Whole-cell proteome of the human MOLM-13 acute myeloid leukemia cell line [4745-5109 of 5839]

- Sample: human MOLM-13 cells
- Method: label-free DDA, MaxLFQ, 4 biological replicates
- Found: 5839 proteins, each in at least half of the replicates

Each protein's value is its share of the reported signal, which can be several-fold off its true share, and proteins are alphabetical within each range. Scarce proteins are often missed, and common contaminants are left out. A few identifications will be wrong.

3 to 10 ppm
- A6NP81
- ABCC1 [P33527]
- ABHD17B [Q5VST6]
- ACOT11 [Q8WXI4]
- ACP2 [P11117]
- ACYP2 [P14621]
- ADCY9 [O60503]
- ADIPOR2 [Q86V24]
- AGO1 [Q9UL18]
- ALG10/ALG10B [Q5BKT4]
- ALG13 [Q9NP73]
- ALS2 [Q96Q42]
- AMFR [Q9UKV5]
- ANAPC10 [Q9UM13]
- APOO [Q9BUR5]
- ARHGAP27 [Q6ZUM4]
- ARIH2 [O95376]
- ARL14EP [Q8N8R7]
- ARMH3 [Q5T2E6]
- ATAD3B [Q5T9A4]
- ATAD5 [Q96QE3]
- ATG2A [Q2TAZ0]
- ATG5 [Q9H1Y0]
- ATP11A [P98196]
- AURKA [O14965]
- B3GALT6 [Q96L58]
- BCL7B [Q9BQE9]
- BNIP2 [Q12982]
- BORCS5 [Q969J3]
- BPI [P17213]
- BRAF [P15056]
- BRF1 [Q92994]
- BUB1B [O60566]
- C17orf75 [Q9HAS0]
- CANT1 [Q8WVQ1]
- CAPN12 [Q6ZSI9]
- CASC3 [O15234]
- CASP6 [P55212]
- CCNL1 [Q9UK58]
- CCNY [Q8ND76]
- CD58 [P19256]
- CD84 [Q9UIB8]
- CD99L2 [Q8TCZ2]
- CDC26 [Q8NHZ8]
- CDC37L1 [Q7L3B6]
- CDC45 [O75419]
- CDCA5 [Q96FF9]
- CDIPT [O14735]
- CDK5RAP2 [Q96SN8]
- CDKN2AIPNL [Q96HQ2]
- CEBPB [P17676]
- CEBPD [P49716]
- CENPU [Q71F23]
- CEP131 [Q9UPN4]
- CEP250 [Q9BV73]
- CHPF2 [Q9P2E5]
- CHUK [O15111]
- CIC [Q96RK0]
- CIR1 [Q86X95]
- CMIP [Q8IY22]
- CNNM3 [Q8NE01]
- CNOT4 [O95628]
- COMMD6 [Q7Z4G1]
- COQ8B [Q96D53]
- CPNE8 [Q86YQ8]
- CRELD1 [Q96HD1]
- CRK [P46108]
- CROCC [Q5TZA2]
- CTU1 [Q7Z7A3]
- CTU2 [Q2VPK5]
- CWC25 [Q9NXE8]
- CYB5A [P00167]
- CYP27A1 [Q02318]
- DCAF16 [Q9NXF7]
- DDHD2 [O94830]
- DERPC [P0CG12]
- DGCR8 [Q8WYQ5]
- DGUOK [Q16854]
- DHX35 [Q9H5Z1]
- DHX57 [Q6P158]
- DOT1L [Q8TEK3]
- DPH1 [Q9BZG8]
- DVL2 [O14641]
- DYM [Q7RTS9]
- E2F4 [Q16254]
- ECD [O95905]
- ECE2 [O60344]
- EEF1A2 [Q05639]
- EEF1AKMT1 [Q8WVE0]
- EEPD1 [Q7L9B9]
- EHBP1L1 [Q8N3D4]
- EIF1AD [Q8N9N8]
- EIF2AK4 [Q9P2K8]
- ELP6 [Q0PNE2]
- EMC4 [Q5J8M3]
- ENDOG [Q14249]
- ENO3 [P13929]
- EPC1 [Q9H2F5]
- ERCC1 [P07992]
- ERCC4 [Q92889]
- ERI3 [O43414]
- ETNK1 [Q9HBU6]
- FAM120B [Q96EK7]
- FBRS [Q9HAH7]
- FBXL20 [Q96IG2]
- FBXO3 [Q9UK99]
- FBXO6 [Q9NRD1]
- FCF1 [Q9Y324]
- FOXK2 [Q01167]
- FSAF1 [Q8NDD1]
- FYB1 [O15117]
- FYCO1 [Q9BQS8]
- GDAP1 [Q8TB36]
- GDAP2 [Q9NXN4]
- GEMIN8 [Q9NWZ8]
- GET4 [Q7L5D6]
- GGT1 [P19440]
- GGT5 [P36269]
- GMEB1 [Q9Y692]
- GPATCH1 [Q9BRR8]
- GPR107 [Q5VW38]
- GPR108 [Q9NPR9]
- GRAMD4 [Q6IC98]
- GTF2H4 [Q92759]
- HAUS5 [O94927]
- HELB [Q8NG08]
- HERC1 [Q15751]
- HIRA [P54198]
- HMCES [Q96FZ2]
- HOXA10 [P31260]
- HSCB [Q8IWL3]
- IFNGR1 [P15260]
- IGFBP7 [Q16270]
- ING5 [Q8WYH8]
- INIP [Q9NRY2]
- ITPRID2 [P28290]
- ITSN1 [Q15811]
- KATNB1 [Q9BVA0]
- KBTBD8 [Q8NFY9]
- KCTD12 [Q96CX2]
- KDELR2 [P33947]
- KDM1B [Q8NB78]
- KDM2B [Q8NHM5]
- KDM4A [O75164]
- KHNYN [O15037]
- KIF14 [Q15058]
- KIF20A [O95235]
- KLHDC4 [Q8TBB5]
- KMT2B [Q9UMN6]
- KNL1 [Q8NG31]
- LCMT1 [Q9UIC8]
- LIN7A [O14910]
- LMF2 [Q9BU23]
- LPCAT4 [Q643R3]
- LRIF1 [Q5T3J3]
- LRMDA [Q9H2I8]
- LRRC20 [Q8TCA0]
- LRRC41 [Q15345]
- MACO1 [Q8N5G2]
- MALSU1 [Q96EH3]
- MALT1 [Q9UDY8]
- MAN2A2 [P49641]
- MAN2B2 [Q9Y2E5]
- MAPK1IP1L [Q8NDC0]
- MAPK8/MAPK10 [P45983]
- MARK3 [P27448]
- MCEMP1 [Q8IX19]
- MEAF6 [Q9HAF1]
- MED11 [Q9P086]
- MED20 [Q9H944]
- MED28 [Q9H204]
- MED6 [O75586]
- METTL15 [A6NJ78]
- METTL2B/METTL2A [Q6P1Q9]
- METTL9 [Q9H1A3]
- MICU2 [Q8IYU8]
- MIS18A [Q9NYP9]
- MITD1 [Q8WV92]
- MMP14 [P50281]
- MOCS3 [O95396]
- MPV17 [P39210]
- MRPL32 [Q9BYC8]
- MRPL33 [O75394]
- MSMO1 [Q15800]
- MT-ATP8 [P03928]
- MT-ND1 [P03886]
- MTFR1L [Q9H019]
- MTHFR [P42898]
- MTHFS [P49914]
- MTHFSD [Q2M296]
- MTMR1 [Q13613]
- MTRES1 [Q9P0P8]
- MYH7B [A7E2Y1]
- MYL6B [P14649]
- N4BP2 [Q86UW6]
- NAB2 [Q15742]
- NADK [O95544]
- NARF [Q9UHQ1]
- NCOA7 [Q8NI08]
- NEMP1 [O14524]
- NEPRO [Q6NW34]
- NFIC [P08651]
- NFX1 [Q12986]
- NISCH [Q9Y2I1]
- NKAP [Q8N5F7]
- NKIRAS2 [Q9NYR9]
- NLRX1 [Q86UT6]
- NME7 [Q9Y5B8]
- NOPCHAP1 [Q8N5I9]
- NRAS [P01111]
- NRF1 [Q16656]
- NRROS [Q86YC3]
- NSL1 [Q96IY1]
- NSMCE4A [Q9NXX6]
- OGFOD3 [Q6PK18]
- OPTN [Q96CV9]
- P2RX7 [Q99572]
- PAK4 [O96013]
- PARG [Q86W56]
- PARP14 [Q460N5]
- PARP2 [Q9UGN5]
- PCGF6 [Q9BYE7]
- PDCD2 [Q16342]
- PDE6D [O43924]
- PDF [Q9HBH1]
- PEX16 [Q9Y5Y5]
- PFKM [P08237]
- PHACTR4 [Q8IZ21]
- PIK3CB [P42338]
- PIP4P1 [Q86T03]
- PIP4P2 [Q8N4L2]
- PITPNC1 [Q9UKF7]
- PLEKHF1 [Q96S99]
- PLPPR3 [Q6T4P5]
- POLG [P54098]
- POLR2K [P53803]
- POLR2L [P62875]
- POLR3F [Q9H1D9]
- PPOX [P50336]
- PRNP [P04156]
- PRPF18 [Q99633]
- PRR12 [Q9ULL5]
- PTPMT1 [Q8WUK0]
- PURB [Q96QR8]
- PXMP2 [Q9NR77]
- RABIF [P47224]
- RAD51AP1 [Q96B01]
- RBM45 [Q8IUH3]
- RC3H1 [Q5TC82]
- RCHY1 [Q96PM5]
- RCOR3 [Q9P2K3]
- REEP3 [Q6NUK4]
- RELCH [Q9P260]
- RETREG3 [Q86VR2]
- RFK [Q969G6]
- RGS14 [O43566]
- RIOK2 [Q9BVS4]
- RIOK3 [O14730]
- RNF123 [Q5XPI4]
- RNF31 [Q96EP0]
- RPAIN [Q86UA6]
- RPAP2 [Q8IXW5]
- RPS6KB2 [Q9UBS0]
- RRN3 [Q9NYV6]
- RRP36 [Q96EU6]
- RTN4IP1 [Q8WWV3]
- RYBP [Q8N488]
- SASS6 [Q6UVJ0]
- SBF1 [O95248]
- SDHAF4 [Q5VUM1]
- SENP1 [Q9P0U3]
- SEPTIN5 [Q99719]
- SERPINB6 [P35237]
- SGF29 [Q96ES7]
- SH3BP5L [Q7L8J4]
- SHCBP1 [Q8NEM2]
- SIGMAR1 [Q99720]
- SLC12A9 [Q9BXP2]
- SLC16A7 [O60669]
- SLC17A5 [Q9NRA2]
- SLC25A40 [Q8TBP6]
- SLC29A1 [Q99808]
- SLC30A7 [Q8NEW0]
- SLC35F6 [Q8N357]
- SLC38A1 [Q9H2H9]
- SLC38A2 [Q96QD8]
- SLC38A5 [Q8WUX1]
- SMYD3 [Q9H7B4]
- SNRNP27 [Q8WVK2]
- SNX15 [Q9NRS6]
- SOS1 [Q07889]
- SP110 [Q9HB58]
- SPNS1 [Q9H2V7]
- SPRYD4 [Q8WW59]
- SPRYD7 [Q5W111]
- SPTY2D1 [Q68D10]
- SREK1IP1 [Q8N9Q2]
- SRPK2 [P78362]
- SS18 [Q15532]
- SSNA1 [O43805]
- ST14 [Q9Y5Y6]
- STAMBPL1 [Q96FJ0]
- STARD7 [Q9NQZ5]
- STEEP1 [Q9H5V9]
- STX6 [O43752]
- SYNPO2 [Q9UMS6]
- TACC2 [O95359]
- TAF8 [Q7Z7C8]
- TANGO6 [Q9C0B7]
- TANK [Q92844]
- TARBP2 [Q15633]
- TBC1D17 [Q9HA65]
- TBCEL [Q5QJ74]
- TBP/TBPL2 [P20226]
- TCF3 [P15923]
- THAP12 [O43422]
- THEM4 [Q5T1C6]
- TIMP1 [P01033]
- TMEM245 [Q9H330]
- TMPPE [Q6ZT21]
- TNFRSF10B [O14763]
- TOP3A [Q13472]
- TPSAB1/TPSB2 [Q15661]
- TRAPPC1 [Q9Y5R8]
- TRAPPC6B [Q86SZ2]
- TSC2 [P49815]
- TSEN2 [Q8NCE0]
- TSSC4 [Q9Y5U2]
- TTC17 [Q96AE7]
- TTC39C [Q8N584]
- TTC5 [Q8N0Z6]
- TUT1 [Q9H6E5]
- UBAC1 [Q9BSL1]
- UBE2B [P63146]
- UBE2D1/UBE2D4 [P51668]
- UBE2F [Q969M7]
- UNG [P13051]
- USP36 [Q9P275]
- VPS13B [Q7Z7G8]
- VPS26C [O14972]
- VPS37B [Q9H9H4]
- VPS50 [Q96JG6]
- VTI1A [Q96AJ9]
- WDR47 [O94967]
- WT1 [P19544]
- YES1 [P07947]
- YIF1B [Q5BJH7]
- YJU2 [Q9BW85]
- ZBTB33 [Q86T24]
- ZC3H12D [A2A288]
- ZCCHC9 [Q8N567]
- ZDHHC2 [Q9UIJ5]
- ZDHHC3 [Q9NYG2]
- ZFAND6 [Q6FIF0]
- ZFX/ZFY [P17010]
- ZNF106 [Q9H2Y7]
- ZNF346 [Q9UL40]
- ZNF592 [Q92610]
- ZNF668 [Q96K58]
- ZNF687 [Q8N1G0]
- ZNF800 [Q2TB10]
- ZNF830 [Q96NB3]
- ZNHIT2 [Q9UHR6]
- ZNHIT6 [Q9NWK9]
- ZWINT [O95229]